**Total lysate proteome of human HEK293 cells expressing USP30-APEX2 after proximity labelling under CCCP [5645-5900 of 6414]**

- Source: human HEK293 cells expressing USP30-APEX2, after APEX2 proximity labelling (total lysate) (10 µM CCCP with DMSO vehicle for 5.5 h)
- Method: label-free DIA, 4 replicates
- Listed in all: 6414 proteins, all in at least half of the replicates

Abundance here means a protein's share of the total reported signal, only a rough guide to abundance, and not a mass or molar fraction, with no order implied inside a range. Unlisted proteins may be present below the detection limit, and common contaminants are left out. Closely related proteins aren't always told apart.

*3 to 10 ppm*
gene_name	accession
ABCA3	Q99758
ACBD7	Q8N6N7
ACSF2	Q96CM8
AKTIP	Q9H8T0
ANKRD27	Q96NW4
ANTXR1	Q9H6X2
AP1AR	Q63HQ0
APBB1	O00213
APC	P25054
ARID4B	Q4LE39
ARMCX2	Q7L311
ARNT	P27540
ASXL2	Q76L83
ATF7	P17544
ATG101	Q9BSB4
ATP8A1	Q9Y2Q0
BCAP29	Q9UHQ4
BCL2L1	Q07817
BCORL1	Q5H9F3
BET1L	Q9NYM9
BICRA	Q9NZM4
BLOC1S2	Q6QNY1
BRIP1	Q9BX63
BTBD2	Q9BX70
C19orf12	Q9NSK7
C2CD2L	O14523
CADM4	Q8NFZ8
CARMIL2	Q6F5E8
CASTOR2	A6NHX0
CAV1	Q03135
CCNT2	O60583
CCT6B	Q92526
CDCA7L	Q96GN5
CDK13	Q14004
CDKN1B	P46527
CDS1	Q92903
CENPU	Q71F23
CNNM2	Q9H8M5
COMMD7	Q86VX2
COQ8B	Q96D53
CREB5	Q02930
CROT	Q9UKG9
CRTC1	Q6UUV9
CWC25	Q9NXE8
DDHD1	Q8NEL9
DDHD2	O94830
DGKE	P52429
DIXDC1	Q155Q3
DLX5	P56178
DMWD	Q09019
DNAJC16	Q9Y2G8
DSTYK	Q6XUX3
DZIP3	Q86Y13
EFNB2	P52799
ELF1	P32519
ELK1	P19419
ELOVL1	Q9BW60
EMC9	Q9Y3B6
EPC1	Q9H2F5
EPG5	Q9HCE0
EPHB4	P54760
ERAP2	Q6P179
EVI5	O60447
EXOC6B	Q9Y2D4
FAM234B	A2RU67
FAM3A	P98173
FARP2	O94887
FBXO11	Q86XK2
FBXO30	Q8TB52
FBXO9	Q9UK97
FDX2	Q6P4F2
FEM1B	Q9UK73
FER	P16591
FOXJ3	Q9UPW0
FPGT	O14772
GAB1	Q13480
GABARAP	O95166
GGNBP2	Q9H3C7
GOLGA1	Q92805
GPAT4	Q86UL3
GPC6	Q9Y625
GPN2	Q9H9Y4
GPN3	Q9UHW5
GSTCD	Q8NEC7
GTPBP8	Q8N3Z3
HDDC3	Q8N4P3
HEATR5A	Q86XA9
HEATR5B	Q9P2D3
HELB	Q8NG08
HES1	Q14469
HMOX1	P09601
IFT56	A0AVF1
IGSF3	O75054
IKBKB	O14920
ILRUN	Q9H6K1
IMMP1L	Q96LU5
INO80B	Q9C086
IRS2	Q9Y4H2
ITM2B	Q9Y287
ITPRIP	Q8IWB1
JAK1	P23458
KCNAB2	Q13303
KCTD5	Q9NXV2
KDM5A	P29375
KHNYN	O15037
KIAA1191	Q96A73
KIAA1217	Q5T5P2
LAMA1	P25391
LAMA5	O15230
LARP6	Q9BRS8
LETMD1	Q6P1Q0
LIX1L	Q8IVB5
LRSAM1	Q6UWE0
LTO1	Q8WV07
MADD	Q8WXG6
MAF1	Q9H063
MAGI3	Q5TCQ9
MAN1A2	O60476
MAPK7	Q13164
MCL1	Q07820
MECOM	Q03112
MGAT1	P26572
MIDEAS	Q6PJG2
MIER1	Q8N108
MIER3	Q7Z3K6
MMP15	P51511
MSANTD2	Q6P1R3
MTCL2	O94964
MTHFSD	Q2M296
NAB2	Q15742
NAXD	Q8IW45
NCBP2AS2	Q69YL0
NFKBIE	O00221
NHSL3	Q9P206
NOA1	Q8NC60
NPRL3	Q12980
OARD1	Q9Y530
ORMDL2	Q53FV1
OSCP1	Q8WVF1
OTUD3	Q5T2D3
OXNAD1	Q96HP4
OXR1	Q8N573
PAN3	Q58A45
PARD6G	Q9BYG4
PARS2	Q7L3T8
PARVB	Q9HBI1
PCGF1	Q9BSM1
PDE4DIP	Q5VU43
PDSS2	Q86YH6
PHACTR2	O75167
PIAS1	O75925
PIK3CA	P42336
PLCD3	Q8N3E9
PLCL2	Q9UPR0
PLEKHA3	Q9HB20
PMM1	Q92871
POLR3H	Q9Y535
PPM1L	Q5SGD2
PPP1R12C	Q9BZL4
PPP1R21	Q6ZMI0
PRDM10	Q9NQV6
PRDM2	Q13029
PRXL2B	Q8TBF2
PTPN6	P29350
PTPRA	P18433
PTPRK	Q15262
PTPRS	Q13332
PTRH1	Q86Y79
PYROXD1	Q8WU10
RAB28	P51157
RAD17	O75943
RADIL	Q96JH8
RAPGEF1	Q13905
RBM45	Q8IUH3
RERE	Q9P2R6
RHBDD1	Q8TEB9
RIC8B	Q9NVN3
RLF	Q13129
RPUSD4	Q96CM3
RREB1	Q92766
RTN1	Q16799
RUSC1	Q9BVN2
SCAP	Q12770
SENP6	Q9GZR1
SESN1	Q9Y6P5
SESTD1	Q86VW0
SGK3	Q96BR1
SH3D19	Q5HYK7
SH3PXD2A	Q5TCZ1
SIPA1	Q96FS4
SIX4	Q9UIU6
SKA1	Q96BD8
SKA2	Q8WVK7
SLC23A2	Q9UGH3
SLC25A16	P16260
SLC35A1	P78382
SLC35B4	Q969S0
SLC38A10	Q9HBR0
SLC5A3	P53794
SMCR8	Q8TEV9
SNX19	Q92543
SNX24	Q9Y343
SNX29	Q8TEQ0
SORL1	Q92673
SOX21	Q9Y651
SPATA33	Q96N06
SRGAP1	Q7Z6B7
SSBP2	P81877
SSX2IP	Q9Y2D8
STK11	Q15831
STK33	Q9BYT3
STX19	Q8N4C7
SYP	P08247
TAB2	Q9NYJ8
TAF5L	O75529
TAF9	Q16594
TANK	Q92844
TBC1D1	Q86TI0
TBC1D22B	Q9NU19
TBL1X	O60907
TERF1	P54274
TLK1	Q9UKI8
TMBIM6	P55061
TMCO6	Q96DC7
TMEM126B	Q8IUX1
TMEM68	Q96MH6
TMEM69	Q5SWH9
TMEM87A	Q8NBN3
TMLHE	Q9NVH6
TOMM40L	Q969M1
TP73	O15350
TRAPPC10	P48553
TRAPPC9	Q96Q05
TRIM56	Q9BRZ2
TTC33	Q6PID6
TUT7	Q5VYS8
TWNK	Q96RR1
TYW3	Q6IPR3
TYW5	A2RUC4
UBAP1	Q9NZ09
ULK1	O75385
URB1	O60287
URB2	Q14146
VGLL4	Q14135
VSNL1	P62760
VWA8	A3KMH1
WDFY3	Q8IZQ1
WDR47	O94967
WDR62	O43379
WDR89	Q96FK6
XPR1	Q9UBH6
ZCCHC9	Q8N567
ZHX2	Q9Y6X8
ZNF185	O15231
ZNF444	Q8N0Y2
ZNHIT6	Q9NWK9